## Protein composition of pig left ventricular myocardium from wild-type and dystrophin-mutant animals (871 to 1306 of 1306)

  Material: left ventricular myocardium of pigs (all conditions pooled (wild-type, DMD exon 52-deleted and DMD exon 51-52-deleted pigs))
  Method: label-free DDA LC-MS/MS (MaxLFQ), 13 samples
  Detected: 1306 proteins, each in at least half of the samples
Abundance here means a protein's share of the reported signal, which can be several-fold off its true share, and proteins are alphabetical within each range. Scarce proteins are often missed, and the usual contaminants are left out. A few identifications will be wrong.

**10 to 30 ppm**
  alpha-aminoadipic semialdehyde synthase, mitochondrial isoform X2 (AASS)
  mycophenolic acid acyl-glucuronide esterase, mitochondrial isoform X2 (ABHD10)
  protein ABHD14B (ABHD14B)
  Low molecular weight phosphotyrosine protein phosphatase (ACP1)
  alpha-centractin (ACTR1A)
  beta-centractin (ACTR1B)
  actin-related protein 2 (ACTR2)
  alpha-adducin (ADD1)
  gamma-adducin isoform X2 (ADD3)
  adenylosuccinate lyase (ADSL)
  Adenylosuccinate synthetase isozyme 1 (ADSS1)
  activator of 90 kDa heat shock protein ATPase homolog 1 (AHSA1)
  A-kinase anchor protein 12 (AKAP12)
  aflatoxin B1 aldehyde reductase member 2 (AKR7A2)
  protein AMBP precursor (AMBP)
  acidic leucine-rich nuclear phosphoprotein 32 family member A (ANP32A)
  AP-2 complex subunit alpha-1 isoform X2 (AP2A1)
  Acylamino-acid-releasing enzyme (APEH)
  adipocyte plasma membrane-associated protein (APMAP)
  Apolipoprotein E (APOE)
  adenine phosphoribosyltransferase isoform X4 (APRT)
  ADP-ribosylation factor 4 (ARF4)
  actin-related protein 2/3 complex subunit 2 (ARPC2)
  actin-related protein 2/3 complex subunit 4 isoform X2 (ARPC4)
  ecto-ADP-ribosyltransferase 3 isoform X2 (ART3)
  armadillo repeat protein deleted in velo-cardio-facial syndrome isoform X7 (ARVCF)
  aspartyl/asparaginyl beta-hydroxylase isoform X21 (ASPH)
  isoaspartyl peptidase/L-asparaginase isoform X2 (ASRGL1)
  V-type proton ATPase catalytic subunit A (ATP6V1A)
  BAG family molecular chaperone regulator 2 isoform X1 (BAG2)
  barrier-to-autointegration factor (BANF1)
  3-methyl-2-oxobutanoate dehydrogenase [lipoamide] kinase, mitochondrial (BCKDK)
  bleomycin hydrolase (BLMH)
  valacyclovir hydrolase precursor (BPHL)
  complement C4-A precursor (C4A)
  carbonic anhydrase 4 precursor (CA4)
  voltage-dependent calcium channel subunit alpha-2/delta-1 isoform X9 (CACNA2D1)
  cullin-associated NEDD8-dissociated protein 1 (CAND1)
  F-actin-capping protein subunit alpha-1 (CAPZA1)
  carbonyl reductase family member 4 isoform X1 (CBR4)
  chromobox protein homolog 3 isoform X2 (CBX3)
  coiled-coil domain-containing protein 141 (CCDC141)
  protein CDV3 homolog (CDV3)
  complement factor H isoform X4 (CFH)
  charged multivesicular body protein 4b (CHMP4B)
  chloride intracellular channel protein 5 (CLIC5)
  ATP-dependent Clp protease proteolytic subunit, mitochondrial (CLPP)
  cytosolic non-specific dipeptidase isoform X1 (CNDP2)
  Calponin-1 (CNN1)
  COP9 signalosome complex subunit 2 (COPS2)
  COP9 signalosome complex subunit 3 (COPS3)
  COP9 signalosome complex subunit 6 (COPS6)
  coenzyme Q-binding protein COQ10 homolog A, mitochondrial isoform X3 (COQ10A)
  coronin-1B (CORO1B)
  cytochrome c oxidase subunit 7A-related protein, mitochondrial isoform X5 (COX7A2L)
  quinone oxidoreductase (CRYZ)
  exportin-2 (CSE1L)
  casein kinase II subunit alpha (CSNK2A1)
  dipeptidyl peptidase 1 isoform X1 (CTSC)
  cathepsin Z precursor (CTSZ)
  protein CutA isoform X2 (CUTA)
  UPF0587 protein C1orf123 homolog (CZIB)
  D-2-hydroxyglutarate dehydrogenase, mitochondrial (D2HGDH)
  N(G),N(G)-dimethylarginine dimethylaminohydrolase 1 isoform X1 (DDAH1)
  DNA damage-binding protein 1 (DDB1)
  Dolichyl-diphosphooligosaccharide--protein glycosyltransferase 48 kDa subunit (DDOST)
  D-dopachrome decarboxylase (DDT)
  ATP-dependent RNA helicase DDX3X (DDX3X)
  dehydrogenase/reductase SDR family member 7 (DHRS7)
  dnaJ homolog subfamily B member 4 isoform X1 (DNAJB4)
  dynamin-2 isoform X1 (DNM2)
  protein dpy-30 homolog isoform X1 (DPY30)
  desmoglein-2 (DSG2)
  cytoplasmic dynein 1 intermediate chain 2 (DYNC1I2)
  cytoplasmic dynein 1 light intermediate chain 2 (DYNC1LI2)
  dynein light chain roadblock-type 1 (DYNLRB1)
  ethylmalonyl-CoA decarboxylase isoform X1 (ECHDC1)
  EF-hand domain-containing protein D2 (EFHD2)
  Eukaryotic translation initiation factor 1b (EIF1B)
  Eukaryotic translation initiation factor 2 subunit 1 (EIF2S1)
  eukaryotic translation initiation factor 3 subunit A (EIF3A)
  eukaryotic initiation factor 4A-I isoform X1 (EIF4A1)
  eukaryotic translation initiation factor 6 isoform X1 (EIF6)
  ELAV-like protein 1 (ELAVL1)
  band 4.1-like protein 2 isoform X1 (EPB41L2)
  enhancer of rudimentary homolog (ERH)
  erlin-2 isoform X2 (ERLIN2)
  endoplasmic reticulum resident protein 29 (ERP29)
  Prothrombin (F2)
  phenylalanine--tRNA ligase beta subunit isoform X1 (FARSB)
  filamin-B isoform X7 (FLNB)
  Flotillin-1 (FLOT1)
  Ferritin heavy chain (FTH1)
  far upstream element-binding protein 1 isoform X16 (FUBP1)
  RNA-binding protein FUS isoform X1 (FUS)
  fragile X mental retardation syndrome-related protein 1 isoform X3 (FXR1)
  Galactose mutarotase (GALM)
  glycine cleavage system H protein, mitochondrial (GCSH)
  guanine nucleotide-binding protein G(s) subunit alpha isoform X1 (GNAS)
  glutathione peroxidase 3 precursor (GPX3)
  glyoxylate reductase/hydroxypyruvate reductase (GRHPR)
  histone H2A.V (H2AZ2)
  hyaluronan and proteoglycan link protein 3 isoform X3 (HAPLN3)
  hepatoma-derived growth factor isoform X2 (HDGF)
  heterogeneous nuclear ribonucleoprotein A0 (HNRNPA0)
  heterogeneous nuclear ribonucleoprotein H3 isoform X2 (HNRNPH3)
  heterogeneous nuclear ribonucleoprotein R isoform X4 (HNRNPR)
  4-hydroxy-2-oxoglutarate aldolase, mitochondrial (HOGA1)
  Hypoxanthine-guanine phosphoribosyltransferase (HPRT1)
  very-long-chain 3-oxoacyl-CoA reductase isoform X1 (HSD17B12)
  E3 ubiquitin-protein ligase HUWE1 isoform X11 (HUWE1)
  putative hydroxypyruvate isomerase isoform X1 (HYI)
  isoamyl acetate-hydrolyzing esterase 1 homolog isoform X2 (IAH1)
  putative transferase CAF17, mitochondrial (IBA57)
  interleukin enhancer-binding factor 2 (ILF2)
  acetolactate synthase-like protein isoform X2 (ILVBL)
  inosine-5-monophosphate dehydrogenase 2 isoform X1 (IMPDH2)
  ras GTPase-activating-like protein IQGAP1 (IQGAP1)
  integrin alpha-5 (ITGA5)
  junctophilin-2 (JPH2)
  KN motif and ankyrin repeat domain-containing protein 2 isoform X4 (KANK2)
  far upstream element-binding protein 2 isoform X2 (KHSRP)
  importin subunit alpha-5 (KPNA1)
  importin subunit alpha-4 (KPNA3)
  importin subunit alpha-3 isoform X2 (KPNA4)
  kynurenine--oxoglutarate transaminase 1 isoform X6 (KYAT1)
  lanC-like protein 1 isoform X2 (LANCL1)
  probable D-lactate dehydrogenase, mitochondrial (LDHD)
  LIM and senescent cell antigen-like-containing domain protein 2 isoform X6 (LIMS2)
  protein lin-7 homolog C (LIN7C)
  protein NipSnap homolog 3A (LOC100154081)
  glutathione S-transferase Mu 1-like isoform X2 (LOC110260348)
  myosin regulatory light chain 2 protein isoform 2 (LOC733637)
  alpha-2-macroglobulin receptor-associated protein precursor (LRPAP1)
  latent-transforming growth factor beta-binding protein 4 (LTBP4)
  core histone macro-H2A.1 isoform X4 (MACROH2A1)
  mesencephalic astrocyte-derived neurotrophic factor precursor (MANF)
  Amine oxidase [flavin-containing] B (MAOB)
  dual specificity mitogen-activated protein kinase kinase 2 (MAP2K2)
  mitogen-activated protein kinase kinase kinase MLT isoform X2 (MAP3K20)
  microtubule-associated protein RP/EB family member 1 isoform X1 (MAPRE1)
  mitofusin-2 isoform X1 (MFN2)
  monoglyceride lipase isoform X1 (MGLL)
  Microsomal glutathione S-transferase 1 (MGST1)
  MICOS complex subunit MIC10 (MICOS10)
  Methylmalonyl-CoA mutase, mitochondrial (MMUT)
  mannose-6-phosphate isomerase (MPI)
  methylthioribose-1-phosphate isomerase (MRI1)
  Metaxin-1 (MTX1)
  major vault protein (MVP)
  myosin-11 (MYH11)
  myosin-14 isoform X6 (MYH14)
  myosin light chain kinase 3 isoform X1 (MYLK3)
  alpha-soluble NSF attachment protein (NAPA)
  NADH dehydrogenase [ubiquinone] 1 alpha subcomplex subunit 1 (NDUFA1)
  serine/threonine-protein kinase Nek7 isoform X1 (NEK7)
  protein Niban 1 (NIBAN1)
  NLR family member X1 isoform X2 (NLRX1)
  nucleoside diphosphate kinase A isoform X1 (NME1)
  Protegrin-2 (NPG2/NPG1)
  ribosyldihydronicotinamide dehydrogenase [quinone] isoform X1 (NQO2)
  nucleoside diphosphate-linked moiety X motif 19 (NUDT19)
  2'-5'-oligoadenylate synthase 1 (OAS1)
  ornithine aminotransferase, mitochondrial (OAT)
  OCIA domain-containing protein 1 isoform X1 (OCIAD1)
  Optineurin (OPTN)
  ubiquitin thioesterase OTUB1 (OTUB1)
  PALM2-AKAP2 protein isoform 1 (PALM2-AKAP2) (PALM2AKAP2)
  pantothenate kinase 4 (PANK4)
  poly (PARP1)
  alpha-parvin (PARVA)
  pre-B-cell leukemia transcription factor-interacting protein 1 (PBXIP1)
  28 kDa heat- and acid-stable phosphoprotein (PDAP1)
  cGMP-inhibited 3,5-cyclic phosphodiesterase 3A (PDE3A)
  pyruvate dehydrogenase phosphatase regulatory subunit, mitochondrial isoform X1 (PDPR)
  Pyridoxal kinase (PDXK)
  astrocytic phosphoprotein PEA-15 (PEA15)
  xaa-Pro dipeptidase (PEPD)
  prefoldin subunit 5 (PFDN5)
  6-phosphogluconate dehydrogenase, decarboxylating (PGD)
  membrane-associated progesterone receptor component 2 (PGRMC2)
  peptidyl-prolyl cis-trans isomerase NIMA-interacting 1 (PIN1)
  PITH domain-containing protein 1 (PITHD1)
  phospholipase A-2-activating protein isoform X2 (PLAA)
  proline synthase co-transcribed bacterial homolog protein isoform X1 (PLPBP)
  mitochondrial-processing peptidase subunit alpha (PMPCA)
  polymerase delta-interacting protein 2 (POLDIP2)
  popeye domain-containing protein 2 isoform X1 (POPDC2)
  periostin isoform 2 precursor (POSTN)
  protein phosphatase 1 regulatory subunit 12A (PPP1R12A)
  relA-associated inhibitor (PPP1R13L)
  protein phosphatase 1 regulatory subunit 7 (PPP1R7)
  cAMP-dependent protein kinase catalytic subunit alpha isoform X2 (PRKACA)
  proline-rich basic protein 1 (PROB1)
  ribose-phosphate pyrophosphokinase 1 (PRPS1)
  protein prune homolog isoform X3 (PRUNE1)
  proteasome subunit alpha type-2 (PSMA2)
  Proteasome subunit beta type-7 (PSMB7)
  26S proteasome regulatory subunit 4 (PSMC1)
  26S protease regulatory subunit 10B (PSMC6)
  26S proteasome non-ATPase regulatory subunit 1 (PSMD1)
  26S proteasome non-ATPase regulatory subunit 11 (PSMD11)
  26S proteasome non-ATPase regulatory subunit 13 (PSMD13)
  26S proteasome non-ATPase regulatory subunit 14 (PSMD14)
  26S proteasome non-ATPase regulatory subunit 4 (PSMD4)
  26S proteasome non-ATPase regulatory subunit 5 (PSMD5)
  paraspeckle component 1 isoform X4 (PSPC1)
  prostaglandin reductase 2 isoform X1 (PTGR2)
  prothymosin alpha (PTMA)
  transcriptional activator protein Pur-alpha (PURA)
  transcriptional activator protein Pur-beta (PURB)
  glycogen phosphorylase, liver form (PYGL)
  ras-related protein Rab-12 (RAB12)
  ras-related protein Rab-18 isoform X1 (RAB18)
  ras-related protein Rab-5B (RAB5B)
  ras-related protein Rab-7a isoform X1 (RAB7A)
  UV excision repair protein RAD23 homolog A isoform X2 (RAD23A)
  arginine--tRNA ligase, cytoplasmic (RARS1)
  histone-binding protein RBBP4 (RBBP4)
  RNA-binding protein 14 (RBM14)
  RNA-binding motif protein, X chromosome isoform X1 (RBMX)
  Retinol-binding protein 4 (RBP4)
  reticulocalbin-2 isoform X3 (RCN2)
  retinol dehydrogenase 13 (RDH13)
  E3 ubiquitin-protein ligase RNF114 (RNF114)
  Ribose-5-phosphate isomerase (RPIA)
  Large ribosomal subunit protein uL16 (RPL10)
  60S ribosomal protein L12 (RPL12)
  60S ribosomal protein L15 isoform X1 (RPL15)
  Large ribosomal subunit protein uL14 (RPL23)
  60S ribosomal protein L27a (RPL27A)
  60S ribosomal protein L30 isoform X1 (RPL30)
  60S ribosomal protein L3-like isoform X3 (RPL3L)
  60S ribosomal protein L5 (RPL5)
  60S ribosomal protein L9 isoform X1 (RPL9)
  Dolichyl-diphosphooligosaccharide--protein glycosyltransferase subunit 2 (RPN2)
  40S ribosomal protein S10 isoform X1 (RPS10)
  40S ribosomal protein S11 (RPS11)
  Small ribosomal subunit protein uS19 (RPS15)
  40S ribosomal protein S15a isoform X1 (RPS15A)
  Small ribosomal subunit protein uS9 (RPS16)
  40S ribosomal protein S2 (RPS2)
  Small ribosomal subunit protein eS21 (RPS21)
  40S ribosomal protein S27-like (RPS27L)
  40S ribosomal protein S5 (RPS5)
  40S ribosomal protein S6 isoform X1 (RPS6)
  GTP-binding protein RAD (RRAD)
  ras-related protein R-Ras (RRAS)
  reticulon-3 (RTN3)
  reticulon-4-interacting protein 1, mitochondrial isoform X1 (RTN4IP1)
  RNA transcription, translation and transport factor protein (RTRAF)
  ruvB-like 1 isoform X1 (RUVBL1)
  ruvB-like 2 isoform X1 (RUVBL2)
  Protein S100-A11 (S100A11)
  Protein S100-A6 (S100A6)
  Small COPII coat GTPase SAR1A (SAR1A)
  Small COPII coat GTPase SAR1B (SAR1B)
  serine--tRNA ligase, cytoplasmic (SARS1)
  protein SEC13 homolog (SEC13)
  vesicle-trafficking protein SEC22b (SEC22B)
  septin-11 isoform X6 (SEPTIN11)
  plasminogen activator inhibitor 1 RNA-binding protein isoform X1 (SERBP1)
  heparin cofactor 2 (SERPIND1)
  pigment epithelium-derived factor isoform X1 (SERPINF1)
  sideroflexin-4 (SFXN4)
  alpha-sarcoglycan precursor (SGCA)
  beta-sarcoglycan (SGCB)
  gamma-sarcoglycan isoform X7 (SGCG)
  small glutamine-rich tetratricopeptide repeat-containing protein alpha isoform X1 (SGTA)
  MHC class I antigen 2 precursor (SLA-2)
  MHC class II histocompatibility antigen SLA-DRB1 precursor (SLA-DRB1)
  band 3 anion transport protein isoform X2 (SLC4A1)
  smoothelin (SMTN)
  small nuclear ribonucleoprotein Sm D3 isoform X1 (SNRPD3)
  sorting nexin-3 isoform X1 (SNX3)
  sorcin isoform 2 (SRI)
  Serine/arginine-rich splicing factor 1 (SRSF1)
  Serine/arginine-rich splicing factor 2 (SRSF2)
  serine/arginine-rich splicing factor 3 (SRSF3)
  serine/arginine-rich splicing factor 7 isoform X6 (SRSF7)
  single-stranded DNA-binding protein, mitochondrial isoform X3 (SSBP1)
  starch-binding domain-containing protein 1 (STBD1)
  erythrocyte band 7 integral membrane protein (STOM)
  striatin isoform X2 (STRN)
  protein SGT1 homolog (SUGT1)
  SUN domain-containing protein 2 isoform X1 (SUN2)
  sulfite oxidase, mitochondrial isoform X1 (SUOX)
  heterogeneous nuclear ribonucleoprotein Q isoform X3 (SYNCRIP)
  tax1-binding protein 3 (TAX1BP3)
  tubulin-specific chaperone A (TBCA)
  thy-1 membrane glycoprotein isoform X1 (THY1)
  mitochondrial import inner membrane translocase subunit TIM50 (TIMM50)
  mitochondrial import inner membrane translocase subunit Tim8 B (TIMM8B)
  transmembrane emp24 domain-containing protein 10 (TMED10)
  transmembrane protein 109 (TMEM109)
  tenascin-X precursor (TNXB)
  mitochondrial import receptor subunit TOM22 homolog (TOMM22)
  tripeptidyl-peptidase 2 isoform X7 (TPP2)
  heat shock protein 75 kDa, mitochondrial (TRAP1)
  tripartite motif-containing protein 54 (TRIM54)
  tubulin alpha-4A chain (TUBA4A)
  tubulin beta-2B chain (TUBB2B)
  twinfilin-2 (TWF2)
  thioredoxin domain-containing protein 17 (TXNDC17)
  thioredoxin domain-containing protein 5 (TXNDC5)
  thioredoxin-like protein 1 (TXNL1)
  thioredoxin reductase 2, mitochondrial (TXNRD2)
  ubiquitin-conjugating enzyme E2 L3 (UBE2L3)
  ubiquilin-1 isoform X1 (UBQLN1)
  Ubiquitin carboxyl-terminal hydrolase isozyme L3 (UCHL3)
  protein unc-45 homolog B (UNC45B)
  ubiquitin carboxyl-terminal hydrolase 14 isoform X3 (USP14)
  synaptic vesicle membrane protein VAT-1 homolog (VAT1)
  prefoldin subunit 3 (VBP1)
  vacuolar protein sorting-associated protein 29 isoform X2 (VPS29)
  Vitronectin (VTN)
  WD repeat-containing protein 82 (WDR82)
  exportin-1 isoform X1 (XPO1)
  Y-box-binding protein 3 isoform X1 (YBX3)
  zyxin (ZYX)

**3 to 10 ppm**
  alanine--tRNA ligase, cytoplasmic (AARS1)
  poly(ADP-ribose) glycohydrolase ARH3 (ADPRS)
  aminoacyl tRNA synthase complex-interacting multifunctional protein 2 isoform 1 (AIMP2)
  CD166 antigen isoform X2 (ALCAM)
  Annexin A4 (ANXA4)
  actin-related protein 2/3 complex subunit 1A isoform X1 (ARPC1A)
  actin-related protein 2/3 complex subunit 5-like protein (ARPC5L)
  cullin-associated NEDD8-dissociated protein 2 isoform X1 (CAND2)
  caprin-1 (CAPRIN1)
  complement factor I (CFI)
  cold-inducible RNA-binding protein isoform X2 (CIRBP)
  cytoskeleton-associated protein 4 (CKAP4)
  CAP-Gly domain-containing linker protein 1 isoform X1 (CLIP1)
  citrate lyase subunit beta-like protein, mitochondrial isoform X2 (CLYBL)
  coatomer subunit beta (COPB2)
  coronin-6 (CORO6)
  C-terminal-binding protein 1 isoform X5 (CTBP1)
  catenin delta-1 isoform X13 (CTNND1)
  L-xylulose reductase (DCXR)
  probable ATP-dependent RNA helicase DDX6 isoform X1 (DDX6)
  ATP synthase subunit s, mitochondrial isoform X3 (DMAC2L)
  dnaJ homolog subfamily C member 11 (DNAJC11)
  thymidylate kinase isoform X1 (DTYMK)
  dynein light chain Tctex-type 1 (DYNLT1)
  EF-hand domain-containing protein D1 isoform X1 (EFHD1)
  eukaryotic translation initiation factor 3 subunit E (EIF3E)
  eukaryotic translation initiation factor 3 subunit F (EIF3F)
  eukaryotic translation initiation factor 3 subunit I (EIF3I)
  Eukaryotic initiation factor 4A-III (EIF4A3)
  Alpha-endosulfine (ENSA)
  extended synaptotagmin-2 isoform X3 (ESYT2)
  RNA-binding protein EWS isoform X11 (EWSR1)
  fumarylacetoacetase (FAH)
  fetuin-B (FETUB)
  fibroblast growth factor 1 (FGF1)
  fructosamine-3-kinase isoform X1 (FN3K)
  glycine--tRNA ligase (GARS1)
  glycerol kinase isoform X9 (GK)
  guanine nucleotide-binding protein G(o) subunit alpha isoform X1 (GNAO1)
  glucosamine-6-phosphate isomerase 1 (GNPDA1)
  grpE protein homolog 1, mitochondrial (GRPEL1)
  eukaryotic peptide chain release factor GTP-binding subunit ERF3A isoform X2 (GSPT1)
  glutathione reductase, mitochondrial (GSR)
  heterogeneous nuclear ribonucleoprotein D-like isoform X2 (HNRNPDL)
  lysine--tRNA ligase isoform X2 (KARS1)
  kininogen-1 isoform X1 (KNG1)
  kinectin isoform X12 (KTN1)
  L-2-hydroxyglutarate dehydrogenase, mitochondrial isoform X1 (L2HGDH)
  malignant T-cell-amplified sequence 1 (LOC100738684)
  latexin (LXN)
  S-adenosylmethionine synthase isoform type-2 (MAT2A)
  LDLR chaperone MESD (MESD)
  mitochondrial intermediate peptidase (MIPEP)
  ribosome-recycling factor, mitochondrial (MRRF)
  mitochondrial fission process protein 1 (MTFP1)
  NEDD8-activating enzyme E1 regulatory subunit (NAE1)
  nucleosome assembly protein 1-like 1 isoform X3 (NAP1L1)
  neural cell adhesion molecule 1 isoform X1 (NCAM1)
  NADH dehydrogenase [ubiquinone] 1 beta subcomplex subunit 2, mitochondrial (NDUFB2)
  vesicle-fusing ATPase (NSF)
  nuclear migration protein nudC (NUDC)
  optic atrophy 3 protein isoform X1 (OPA3)
  Serine/threonine-protein kinase OSR1 (OXSR1)
  platelet-activating factor acetylhydrolase IB subunit beta (PAFAH1B2)
  serine/threonine-protein kinase PAK 2 (PAK2)
  palladin isoform X2 (PALLD)
  pterin-4-alpha-carbinolamine dehydratase 2 (PCBD2)
  pyruvate dehydrogenase kinase, isozyme 2 isoform X1 (PDK2)
  PDZ and LIM domain protein 3 (PDLIM3)
  6-phosphogluconolactonase isoform X1 (PGLS)
  phosphoglucomutase-2 (PGM2)
  presequence protease, mitochondrial isoform X4 (PITRM1)
  Perilipin-3 (PLIN3)
  NADPH--cytochrome P450 reductase (POR)
  serine/threonine-protein phosphatase PP1-alpha catalytic subunit (PPP1CA)
  calcineurin subunit B type 1 (PPP3R1)
  peroxiredoxin-5, mitochondrial (PRDX5)
  glucosidase 2 subunit beta isoform X1 (PRKCSH)
  protein arginine N-methyltransferase 1 isoform X2 (PRMT1)
  pre-mRNA-processing factor 19 (PRPF19)
  proteasome subunit beta type-2 (PSMB2)
  26S proteasome non-ATPase regulatory subunit 12 (PSMD12)
  26S proteasome non-ATPase regulatory subunit 3 (PSMD3)
  26S proteasome non-ATPase regulatory subunit 9 (PSMD9)
  serine/threonine-protein phosphatase 2A activator isoform X2 (PTPA)
  protein preY, mitochondrial (PYURF)
  glutamine--tRNA ligase (QARS1)
  ras-related protein Ral-A isoform X1 (RALA)
  RNA-binding protein 8A isoform X2 (RBM8A)
  mitochondrial Rho GTPase 1 isoform X6 (RHOT1)
  60S ribosomal protein L17 isoform X1 (RPL17)
  Large ribosomal subunit protein eL6 (RPL6)
  40S ribosomal protein S8 (RPS8)
  RNA 3-terminal phosphate cyclase (RTCA)
  epimerase family protein SDR39U1 isoform X3 (SDR39U1)
  splicing factor 1 (SF1)
  long-chain fatty acid transport protein 1 isoform X3 (SLC27A1)
  SRA stem-loop-interacting RNA-binding protein, mitochondrial (SLIRP)
  small nuclear ribonucleoprotein Sm D2 (SNRPD2)
  beta-2-syntrophin (SNTB2)
  spondin-1 (SPON1)
  Signal transducer and activator of transcription 1 (STAT1)
  stomatin-like protein 2, mitochondrial (STOML2)
  Thimet oligopeptidase (THOP1)
  transmembrane protein 43 (TMEM43)
  transmembrane protein 65 isoform X2 (TMEM65)
  tubulin polymerization-promoting protein isoform X1 (TPPP)
  TP53-regulated inhibitor of apoptosis 1 (TRIAP1)
  splicing factor U2AF 65 kDa subunit (U2AF2)
  UBX domain-containing protein 1 (UBXN1)
  Ubiquitin carboxyl-terminal hydrolase isozyme L1 (UCHL1)
  ubiquitin-fold modifier 1 isoform X2 (UFM1)
  uridine 5-monophosphate synthase (UMPS)
  vacuolar protein sorting-associated protein 28 homolog (VPS28)
  vacuolar protein-sorting-associated protein 36 isoform X3 (VPS36)
  xaa-Pro aminopeptidase 1 isoform X4 (XPNPEP1)